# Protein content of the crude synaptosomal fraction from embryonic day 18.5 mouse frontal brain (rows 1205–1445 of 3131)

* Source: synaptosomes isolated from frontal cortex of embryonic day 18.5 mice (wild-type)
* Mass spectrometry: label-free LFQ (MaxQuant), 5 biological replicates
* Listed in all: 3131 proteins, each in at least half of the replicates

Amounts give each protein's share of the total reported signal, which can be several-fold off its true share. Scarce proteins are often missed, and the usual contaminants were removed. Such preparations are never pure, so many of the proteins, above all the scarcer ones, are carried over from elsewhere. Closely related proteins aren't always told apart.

| Rank | Symbol | Name | Amount (%) | Known location |
| --- | --- | --- | --- | --- |
| 1205 | Crkl | Crk-like protein | 0.013 |  |
| 1206 | Prune1 | Exopolyphosphatase PRUNE1 | 0.013 | cytoplasm and nucleus |
| 1207 | Igf2bp3 | Insulin-like growth factor 2 mRNA-binding protein 3 | 0.013 | nucleus and cytoplasm |
| 1208 | Uso1 | General vesicular transport factor p115 | 0.013 | cytoplasm and cytosol |
| 1209 | Reep5 | Receptor expression-enhancing protein 5 | 0.013 | endoplasmic reticulum and sarcoplasmic reticulum membrane |
| 1210 | Crebbp | Histone lysine acetyltransferase CREBBP | 0.013 | cytoplasm and nucleus |
| 1211 | Mccc2 | Methylcrotonoyl-CoA carboxylase beta chain, mitochondrial | 0.013 | mitochondrion |
| 1212 | Timm44 | Mitochondrial import inner membrane translocase subunit TIM44 | 0.013 | mitochondrion |
| 1213 | Fga | Fibrinogen alpha chain | 0.013 | secreted |
| 1214 | FAM120A | Constitutive coactivator of PPAR-gamma-like protein 1 | 0.013 | cytoplasm and cell membrane |
| 1215 | Adrm1 | Proteasomal ubiquitin receptor ADRM1 | 0.013 | cytoplasm and nucleus |
| 1216 | Prkaca | cAMP-dependent protein kinase catalytic subunit alpha | 0.013 | cytoplasm and cell membrane |
| 1217 | Ubr4 | E3 ubiquitin-protein ligase UBR4 | 0.013 | cytoplasm and cytoskeleton |
| 1218 | Pitrm1 | Presequence protease, mitochondrial | 0.013 | mitochondrion |
| 1219 | Jup | Junction plakoglobin | 0.013 | cell junction and adherens junction |
| 1220 | Aldh7a1 | Alpha-aminoadipic semialdehyde dehydrogenase | 0.013 | cytoplasm and cytosol |
| 1221 | Ttc5 | Tetratricopeptide repeat protein 5 | 0.013 | nucleus and cytoplasm |
| 1222 | Mrpl4 | Large ribosomal subunit protein uL4m | 0.013 | mitochondrion |
| 1223 | Mtap | S-methyl-5'-thioadenosine phosphorylase | 0.013 | cytoplasm and nucleus |
| 1224 | Lman2 | Vesicular integral-membrane protein VIP36 | 0.013 | Golgi |
| 1225 | Pakap | PALM2-AKAP2 fusion protein | 0.013 | apical cell membrane |
| 1226 | Fam98a | Protein FAM98A | 0.013 |  |
| 1227 | Sae1 | SUMO-activating enzyme subunit 1 | 0.013 | nucleus |
| 1228 | Atp2b2 | Plasma membrane calcium-transporting ATPase 2 | 0.013 | cell membrane and apical cell membrane |
| 1229 | Pip4k2b | Phosphatidylinositol 5-phosphate 4-kinase type-2 beta | 0.013 | endoplasmic reticulum and cell membrane |
| 1230 | Slc44a2 | Choline transporter-like protein 2 | 0.013 | cell membrane and mitochondrion |
| 1231 | Pcnp | PEST proteolytic signal-containing nuclear protein | 0.013 | nucleus |
| 1232 | Tmx2 | Thioredoxin-related transmembrane protein 2 | 0.013 | endoplasmic reticulum and mitochondrion |
| 1233 | Gnb4 | Guanine nucleotide-binding protein subunit beta-4 | 0.012 |  |
| 1234 | Synrg | Synergin gamma | 0.012 | cytoplasm and cytosol |
| 1235 | Msn | Moesin | 0.012 | cell membrane and cytoplasm |
| 1236 | Api5 | Apoptosis inhibitor 5 | 0.012 | nucleus and cytoplasm |
| 1237 | Aimp2 | Aminoacyl tRNA synthase complex-interacting multifunctional protein 2 | 0.012 | cytoplasm and cytosol |
| 1238 | Arhgef7 | Rho guanine nucleotide exchange factor 7 | 0.012 | cell junction and focal adhesion |
| 1239 | Abcf2 | ATP-binding cassette sub-family F member 2 | 0.012 |  |
| 1240 | Msi2 | RNA-binding protein Musashi homolog 2 | 0.012 | cytoplasm |
| 1241 | Nrp2 | Neuropilin-2 | 0.012 | membrane |
| 1242 | Rad23b | UV excision repair protein RAD23 homolog B | 0.012 | nucleus and cytoplasm |
| 1243 | Csnk2b | Casein kinase II subunit beta | 0.012 | nucleus |
| 1244 | Eif6 | Eukaryotic translation initiation factor 6 | 0.012 | cytoplasm and nucleus |
| 1245 | Nae1 | NEDD8-activating enzyme E1 regulatory subunit | 0.012 | cell membrane |
| 1246 | Slirp | SRA stem-loop-interacting RNA-binding protein, mitochondrial | 0.012 | mitochondrion and nucleus |
| 1247 | Thop1 | Thimet oligopeptidase | 0.012 | cytoplasm |
| 1248 | Arvcf | Splicing regulator ARVCF | 0.012 | cell junction and adherens junction |
| 1249 | Glo1 | Lactoylglutathione lyase | 0.012 |  |
| 1250 | Robo2 | Roundabout homolog 2 | 0.012 | membrane |
| 1251 | Fkbp2 | Peptidyl-prolyl cis-trans isomerase FKBP2 | 0.012 | endoplasmic reticulum |
| 1252 | Tfrc | Transferrin receptor protein 1 | 0.012 | cell membrane and melanosome |
| 1253 | Clpp | ATP-dependent Clp protease proteolytic subunit, mitochondrial | 0.012 | mitochondrion |
| 1254 | Mat2a | S-adenosylmethionine synthase isoform type-2 | 0.012 |  |
| 1255 | Tenm2 | Teneurin-2 | 0.012 | cell membrane and presynaptic cell membrane |
| 1256 | Itm2c | Integral membrane protein 2C | 0.012 | lysosome and cell membrane |
| 1257 | Dync1i1 | Cytoplasmic dynein 1 intermediate chain 1 | 0.012 | cytoplasm and chromosome |
| 1258 | Elp1 | Elongator complex protein 1 | 0.012 | cytoplasm and nucleus |
| 1259 | Ap3b2 | AP-3 complex subunit beta-2 | 0.012 | cytoplasmic vesicle and clathrin-coated vesicle membrane |
| 1260 | Dcc | Netrin receptor DCC | 0.012 | membrane |
| 1261 | Scamp3 | Secretory carrier-associated membrane protein 3 | 0.012 | membrane |
| 1262 | Eif3j1/Eif3j2 | Eukaryotic translation initiation factor 3 subunit J-A | 0.012 | cytoplasm |
| 1263 | Map1a | Microtubule-associated protein 1A | 0.012 | cytoplasm and cytoskeleton |
| 1264 | Top2b | DNA topoisomerase 2-beta | 0.012 | nucleus and nucleolus |
| 1265 | Apoe | Apolipoprotein E | 0.012 | secreted and extracellular space |
| 1266 | Ube2o | (E3-independent) E2 ubiquitin-conjugating enzyme UBE2O | 0.012 | cytoplasm and nucleus |
| 1267 | Ndufa7 | NADH dehydrogenase [ubiquinone] 1 alpha subcomplex subunit 7 | 0.012 | mitochondrion |
| 1268 | Pam16 | Mitochondrial import inner membrane translocase subunit TIM16 | 0.012 | mitochondrion |
| 1269 | Prkar2a | cAMP-dependent protein kinase type II-alpha regulatory subunit | 0.012 | cytoplasm and cell membrane |
| 1270 | Purg | Purine-rich element-binding protein gamma | 0.012 | nucleus |
| 1271 | Carm1 | Histone-arginine methyltransferase CARM1 | 0.012 | nucleus and cytoplasm |
| 1272 | Pgrmc2 | Membrane-associated progesterone receptor component 2 | 0.012 | membrane and nucleus |
| 1273 | Kif21b | Kinesin-like protein KIF21B | 0.012 | cytoplasm and cytoskeleton |
| 1274 | Mrps23 | Small ribosomal subunit protein mS23 | 0.012 | mitochondrion |
| 1275 | Sacm1l | Phosphatidylinositol-3-phosphatase SAC1 | 0.012 | endoplasmic reticulum and Golgi |
| 1276 | Drg1 | Developmentally-regulated GTP-binding protein 1 | 0.012 | nucleus and cytoplasm |
| 1277 | Armc6 | Armadillo repeat-containing protein 6 | 0.012 |  |
| 1278 | Lars1 | Leucine--tRNA ligase, cytoplasmic | 0.012 | cytoplasm |
| 1279 | Ap1g1 | AP-1 complex subunit gamma-1 | 0.012 | Golgi and cytoplasmic vesicle |
| 1280 | Ipo7 | Importin-7 | 0.012 | cytoplasm and nucleus |
| 1281 | Stx8 | Syntaxin-8 | 0.012 | membrane |
| 1282 | Chmp6 | Charged multivesicular body protein 6 | 0.012 | endomembrane system and endosome membrane |
| 1283 | Mest | Mesoderm-specific transcript protein | 0.012 | endoplasmic reticulum |
| 1284 | Gsr | Glutathione reductase, mitochondrial | 0.012 | mitochondrion and cytoplasm |
| 1285 | Adam10 | Disintegrin and metalloproteinase domain-containing protein 10 | 0.012 | cell membrane and Golgi |
| 1286 | Rbm8a | RNA-binding protein 8A | 0.012 | nucleus and cytoplasm |
| 1287 | Psme1 | Proteasome activator complex subunit 1 | 0.012 |  |
| 1288 | Luc7l2 | Putative RNA-binding protein Luc7-like 2 | 0.012 | nucleus and nucleoplasm |
| 1289 | Tmem256 | Transmembrane protein 256 | 0.012 | membrane |
| 1290 | Ptk7 | Inactive tyrosine-protein kinase 7 | 0.012 | membrane and cell junction |
| 1291 | Cyfip2 | Cytoplasmic FMR1-interacting protein 2 | 0.012 | cytoplasm and nucleus |
| 1292 | Plxna1 | Plexin-A1 | 0.012 | cell membrane |
| 1293 | Pcyox1 | Prenylcysteine oxidase 1 | 0.012 | lysosome |
| 1294 | Timm17b | Mitochondrial import inner membrane translocase subunit Tim17-B | 0.012 | mitochondrion |
| 1295 | Clint1 | Clathrin interactor 1 | 0.012 | cytoplasm and perinuclear region |
| 1296 | Fnbp1l | Formin-binding protein 1-like | 0.012 | cytoplasm and cytoskeleton |
| 1297 | Xpnpep1 | Xaa-Pro aminopeptidase 1 | 0.012 | cytoplasm and cytosol |
| 1298 | Acadm | Medium-chain specific acyl-CoA dehydrogenase, mitochondrial | 0.012 | mitochondrion |
| 1299 | Cdk5 | Cyclin-dependent kinase 5 | 0.012 | nucleus and cytoplasm |
| 1300 | Vta1 | Vacuolar protein sorting-associated protein VTA1 homolog | 0.012 | cytoplasm and endosome membrane |
| 1301 | Yars1 | Tyrosine--tRNA ligase, cytoplasmic | 0.012 | cytoplasm and nucleus |
| 1302 | Bpnt2 | Golgi-resident adenosine 3',5'-bisphosphate 3'-phosphatase | 0.011 | Golgi |
| 1303 | Ddb1 | DNA damage-binding protein 1 | 0.011 | cytoplasm and nucleus |
| 1304 | Gart | Trifunctional purine biosynthetic protein adenosine-3 | 0.011 |  |
| 1305 | Igf2bp2 | Insulin-like growth factor 2 mRNA-binding protein 2 | 0.011 | nucleus and cytoplasm |
| 1306 | Dnajc8 | DnaJ homolog subfamily C member 8 | 0.011 | nucleus |
| 1307 | Itfg1 | T-cell immunomodulatory protein | 0.011 | secreted and membrane |
| 1308 | Pdhx | Pyruvate dehydrogenase protein X component, mitochondrial | 0.011 | mitochondrion |
| 1309 | Pycr1 | Pyrroline-5-carboxylate reductase 1, mitochondrial | 0.011 | mitochondrion |
| 1310 | Mcrip1 | Mapk-regulated corepressor-interacting protein 1 | 0.011 | nucleus and cytoplasm |
| 1311 | Myh9 | Myosin-9 | 0.011 | cytoplasm and cytoskeleton |
| 1312 | Rab3b | Ras-related protein Rab-3B | 0.011 | cell membrane and Golgi |
| 1313 | Reep2 | Receptor expression-enhancing protein 2 | 0.011 | membrane |
| 1314 | Cpne3 | Copine-3 | 0.011 | nucleus and cytoplasm |
| 1315 | Rab21 | Ras-related protein Rab-21 | 0.011 | endoplasmic reticulum and Golgi |
| 1316 | Apoh | Beta-2-glycoprotein 1 | 0.011 | secreted |
| 1317 | Ssr1 | Translocon-associated protein subunit alpha | 0.011 | endoplasmic reticulum |
| 1318 | Elp3 | Elongator complex protein 3 | 0.011 | cytoplasm and nucleus |
| 1319 | Capzb | F-actin-capping protein subunit beta | 0.011 | cytoplasm and cytoskeleton |
| 1320 | Cpe | Carboxypeptidase E | 0.011 | cytoplasmic vesicle and secretory vesicle |
| 1321 | Sars2 | Serine--tRNA ligase, mitochondrial | 0.011 | mitochondrion |
| 1322 | Dnajc11 | DnaJ homolog subfamily C member 11 | 0.011 | mitochondrion |
| 1323 | Cenpv | Centromere protein V | 0.011 | chromosome and centromere |
| 1324 | Eif1ax/Eif1a | Eukaryotic translation initiation factor 1A, X-chromosomal | 0.011 | cytoplasm |
| 1325 | Fam241b | Protein FAM241B | 0.011 | membrane |
| 1326 | Gmps | GMP synthase [glutamine-hydrolyzing] | 0.011 | cytoplasm and cytosol |
| 1327 | Prr36 | Proline rich 36 | 0.011 |  |
| 1328 | Pmpca | Mitochondrial-processing peptidase subunit alpha | 0.011 | mitochondrion |
| 1329 | Sephs1 | Selenide, water dikinase 1 | 0.011 | cell membrane and nucleus |
| 1330 | Ndufc2 | NADH dehydrogenase [ubiquinone] 1 subunit C2 | 0.011 | mitochondrion |
| 1331 | Fat4 | Protocadherin Fat 4 | 0.011 | membrane |
| 1332 | Adgrl2 | Adhesion G protein-coupled receptor L2 | 0.011 | postsynaptic cell membrane |
| 1333 | Scyl2 | SCY1-like protein 2 | 0.011 | cytoplasmic vesicle and clathrin-coated vesicle |
| 1334 | Camsap3 | Calmodulin-regulated spectrin-associated protein 3 | 0.011 | cytoplasm and cytoskeleton |
| 1335 | Huwe1 | E3 ubiquitin-protein ligase HUWE1 | 0.011 | cytoplasm and nucleus |
| 1336 | Map2k2 | Dual specificity mitogen-activated protein kinase kinase 2 | 0.011 | cytoplasm and membrane |
| 1337 | Ablim1 | Actin-binding LIM protein 1 | 0.011 | cytoplasm and cytoskeleton |
| 1338 | Rnf214 | RING finger protein 214 | 0.011 |  |
| 1339 | Gorasp2 | Golgi reassembly-stacking protein 2 | 0.011 | Golgi and endoplasmic reticulum |
| 1340 | Arhgap35 | Rho GTPase-activating protein 35 | 0.011 | cytoplasm and cytoskeleton |
| 1341 | Bri3bp | BRI3-binding protein | 0.011 | mitochondrion |
| 1342 | Nrxn2 | Neurexin-2 | 0.011 | presynaptic cell membrane |
| 1343 | Dcaf7 | DDB1- and CUL4-associated factor 7 | 0.011 | cytoplasm and nucleus |
| 1344 | Pura | Transcriptional activator protein Pur-alpha | 0.011 | nucleus |
| 1345 | Uba3 | NEDD8-activating enzyme E1 catalytic subunit | 0.011 |  |
| 1346 | Stx5 | Syntaxin-5 | 0.011 | endoplasmic reticulum and Golgi |
| 1347 | Kif21a | Kinesin-like protein KIF21A | 0.011 | cytoplasm and cytoskeleton |
| 1348 | Etfdh | Electron transfer flavoprotein-ubiquinone oxidoreductase, mitochondrial | 0.011 | mitochondrion |
| 1349 | Vbp1 | Prefoldin subunit 3 | 0.011 | cytoplasm and nucleus |
| 1350 | Nectin1 | Nectin-1 | 0.011 | cell membrane and cell junction |
| 1351 | Gba1 | Lysosomal acid glucosylceramidase | 0.011 | lysosome |
| 1352 | Naa10/Naa11 | N-alpha-acetyltransferase 10 | 0.011 | cytoplasm and nucleus |
| 1353 | Nans | N-acetylneuraminate-9-phosphate synthase | 0.011 | cytoplasm |
| 1354 | Stx6 | Syntaxin-6 | 0.011 | Golgi and recycling endosome membrane |
| 1355 | Gabbr1 | Gamma-aminobutyric acid type B receptor subunit 1 | 0.011 | cell membrane and postsynaptic cell membrane |
| 1356 | Elp2 | Elongator complex protein 2 | 0.011 | cytoplasm and nucleus |
| 1357 | Rbm12 | RNA-binding protein 12 | 0.011 | nucleus |
| 1358 | Gphn | Gephyrin | 0.011 | postsynaptic cell membrane and cell membrane |
| 1359 | Arf5 | ADP-ribosylation factor 5 | 0.011 | Golgi and cytoplasm |
| 1360 | Gcat | 2-amino-3-ketobutyrate coenzyme A ligase, mitochondrial | 0.011 | mitochondrion and nucleus |
| 1361 | Nefl | Neurofilament light polypeptide | 0.011 | cell projection and axon |
| 1362 | Plppr4 | Phospholipid phosphatase-related protein type 4 | 0.011 | postsynaptic density membrane |
| 1363 | Luc7l3 | Luc7-like protein 3 | 0.011 | nucleus |
| 1364 | Xpo1 | Exportin-1 | 0.011 | cytoplasm and nucleus |
| 1365 | Mrps17 | Small ribosomal subunit protein uS17m | 0.011 | mitochondrion |
| 1366 | Tsnax | Translin-associated protein X | 0.011 | cytoplasm and perinuclear region |
| 1367 | Srprb | Signal recognition particle receptor subunit beta | 0.011 | endoplasmic reticulum |
| 1368 | Tcerg1 | Transcription elongation regulator 1 | 0.011 | nucleus |
| 1369 | Poldip2 | Polymerase delta-interacting protein 2 | 0.011 | mitochondrion and nucleus |
| 1370 | Efnb3 | Ephrin-B3 | 0.011 | membrane |
| 1371 | Arhgap1 | Rho GTPase-activating protein 1 | 0.011 | cytoplasm |
| 1372 | Mapk3 | Mitogen-activated protein kinase 3 | 0.011 | cytoplasm and nucleus |
| 1373 | Dlgap4 | Disks large-associated protein 4 | 0.011 | membrane |
| 1374 | Macroh2a1 | Core histone macro-H2A.1 | 0.011 | nucleus and chromosome |
| 1375 | Slc1a2 | Excitatory amino acid transporter 2 | 0.011 | cell membrane |
| 1376 | Ago2 | Protein argonaute-2 | 0.011 | cytoplasm and p-body |
| 1377 | Map1s | Microtubule-associated protein 1S | 0.011 | nucleus and cytoplasm |
| 1378 | Naa15 | N-alpha-acetyltransferase 15, NatA auxiliary subunit | 0.011 | cytoplasm and nucleus |
| 1379 | Nomo1 | BOS complex subunit NOMO1 | 0.011 | endoplasmic reticulum |
| 1380 | Emc8 | ER membrane protein complex subunit 8 | 0.011 | endoplasmic reticulum |
| 1381 | Snx6 | Sorting nexin-6 | 0.011 | early endosome membrane and cytoplasmic vesicle |
| 1382 | Pclo | Protein piccolo | 0.011 | presynaptic active zone |
| 1383 | Tfam | Transcription factor A, mitochondrial | 0.011 | mitochondrion and nucleus |
| 1384 | Ppp1r14c | Protein phosphatase 1 regulatory subunit 14C | 0.011 | endomembrane system |
| 1385 | Ethe1 | Persulfide dioxygenase ETHE1, mitochondrial | 0.011 | cytoplasm and nucleus |
| 1386 | Ap3m1 | AP-3 complex subunit mu-1 | 0.011 | Golgi and cytoplasmic vesicle membrane |
| 1387 | Mesd | LRP chaperone MESD | 0.011 | endoplasmic reticulum |
| 1388 | Prmt5 | Protein arginine N-methyltransferase 5 | 0.011 | cytoplasm and nucleus |
| 1389 | Adgrl3 | Adhesion G protein-coupled receptor L3 | 0.011 | cell membrane and postsynaptic cell membrane |
| 1390 | Arhgef2 | Rho guanine nucleotide exchange factor 2 | 0.011 | cytoplasm and cytoskeleton |
| 1391 | Chordc1 | Cysteine and histidine-rich domain-containing protein 1 | 0.011 |  |
| 1392 | Actl6a | Actin-like protein 6A | 0.01 | nucleus |
| 1393 | Eif3k | Eukaryotic translation initiation factor 3 subunit K | 0.01 | nucleus and cytoplasm |
| 1394 | Stub1 | E3 ubiquitin-protein ligase CHIP | 0.01 | cytoplasm and nucleus |
| 1395 | Ptpa | Serine/threonine-protein phosphatase 2A activator | 0.01 | cytoplasm and nucleus |
| 1396 | Flnb | Filamin-B | 0.01 | cytoplasm and cell cortex |
| 1397 | Cdc42se2 | CDC42 small effector protein 2 | 0.01 | cytoplasm and cytoskeleton |
| 1398 | Prkar1a | cAMP-dependent protein kinase type I-alpha regulatory subunit | 0.01 | cell membrane |
| 1399 | Eloc | Elongin-C | 0.01 | nucleus |
| 1400 | Rae1 | mRNA export factor | 0.01 | cytoplasm and nucleus |
| 1401 | Acads | Short-chain specific acyl-CoA dehydrogenase, mitochondrial | 0.01 | mitochondrion |
| 1402 | Prkce | Protein kinase C epsilon type | 0.01 | cytoplasm and cytoskeleton |
| 1403 | Adsl | Adenylosuccinate lyase | 0.01 |  |
| 1404 | Fsd1l | FSD1-like protein | 0.01 |  |
| 1405 | Appl1 | DCC-interacting protein 13-alpha | 0.01 | early endosome membrane and nucleus |
| 1406 | Cndp2 | Cytosolic non-specific dipeptidase | 0.01 | cytoplasm |
| 1407 | Mark3 | MAP/microtubule affinity-regulating kinase 3 | 0.01 | cell membrane and cell projection |
| 1408 | Mccc1 | Methylcrotonoyl-CoA carboxylase subunit alpha, mitochondrial | 0.01 | mitochondrion |
| 1409 | Srpk2 | SRSF protein kinase 2 | 0.01 | cytoplasm and nucleus |
| 1410 | Psmd5 | 26S proteasome non-ATPase regulatory subunit 5 | 0.01 |  |
| 1411 | Synj1 | Synaptojanin-1 | 0.01 | cytoplasm and perinuclear region |
| 1412 | Magoh/Magohb | Protein mago nashi homolog | 0.01 | nucleus and cytoplasm |
| 1413 | Ddx3y | ATP-dependent RNA helicase DDX3Y | 0.01 | cytoplasm and nucleus |
| 1414 | Nmt2 | Glycylpeptide N-tetradecanoyltransferase 2 | 0.01 | cytoplasm and membrane |
| 1415 | Gtf3c1 | General transcription factor 3C polypeptide 1 | 0.01 | nucleus |
| 1416 | Osbpl8 | Oxysterol-binding protein-related protein 8 | 0.01 | endoplasmic reticulum and nucleus |
| 1417 | Cul3 | Cullin-3 | 0.01 | nucleus and Golgi |
| 1418 | Kpna4 | Importin subunit alpha-3 | 0.01 | cytoplasm and nucleus |
| 1419 | Psmd8 | 26S proteasome non-ATPase regulatory subunit 8 | 0.01 |  |
| 1420 | Adss2 | Adenylosuccinate synthetase isozyme 2 | 0.01 | cytoplasm and mitochondrion |
| 1421 | Lamp2 | Lysosome-associated membrane glycoprotein 2 | 0.01 | lysosome and endosome membrane |
| 1422 | Clic1 | Chloride intracellular channel protein 1 | 0.01 | nucleus and cytoplasm |
| 1423 | Fdft1 | Squalene synthase | 0.01 | endoplasmic reticulum |
| 1424 | Nrxn1 | Neurexin-1 | 0.01 | presynaptic cell membrane |
| 1425 | Cd81 | CD81 antigen | 0.01 | cell membrane and basolateral cell membrane |
| 1426 | Iars2 | Isoleucine--tRNA ligase, mitochondrial | 0.01 | mitochondrion |
| 1427 | Ndufb6 | NADH dehydrogenase [ubiquinone] 1 beta subcomplex subunit 6 | 0.01 | mitochondrion |
| 1428 | Dcps | m7GpppX diphosphatase | 0.01 | cytoplasm and nucleus |
| 1429 | Lrrc57 | Leucine-rich repeat-containing protein 57 | 0.01 | membrane |
| 1430 | Mras | Ras-related protein M-Ras | 0.01 | cell membrane |
| 1431 | Eml4 | Echinoderm microtubule-associated protein-like 4 | 0.01 | cytoplasm and cytoskeleton |
| 1432 | Camk2d | Calcium/calmodulin-dependent protein kinase type II subunit delta | 0.01 | cell membrane and sarcolemma |
| 1433 | Mpc2 | Mitochondrial pyruvate carrier 2 | 0.01 | mitochondrion |
| 1434 | Vcan | Versican core protein | 0.01 | secreted and extracellular space |
| 1435 | Plcb1 | 1-phosphatidylinositol 4,5-bisphosphate phosphodiesterase beta-1 | 0.01 | nucleus and cytoplasm |
| 1436 | Jpt2 | Jupiter microtubule associated homolog 2 | 0.01 | cytoplasm and nucleus |
| 1437 | Larp1 | La-related protein 1 | 0.01 | cytoplasm and cytoplasmic granule |
| 1438 | Exoc5 | Exocyst complex component 5 | 0.01 | cytoplasm and midbody |
| 1439 | Snx16 | Sorting nexin-16 | 0.01 | early endosome membrane and late endosome membrane |
| 1440 | Fundc2 | FUN14 domain-containing protein 2 | 0.01 | mitochondrion and nucleus |
| 1441 | Tbr1 | T-box brain protein 1 | 0.01 | nucleus |
| 1442 | Ttll12 | Tubulin--tyrosine ligase-like protein 12 | 0.01 | cytoplasm and midbody |
| 1443 | Agpat1 | 1-acyl-sn-glycerol-3-phosphate acyltransferase alpha | 0.0099 | endoplasmic reticulum |
| 1444 | Sez6l2 | Seizure 6-like protein 2 | 0.0099 | cell membrane and endoplasmic reticulum |
| 1445 | Mrrf | Ribosome-recycling factor, mitochondrial | 0.0099 | mitochondrion |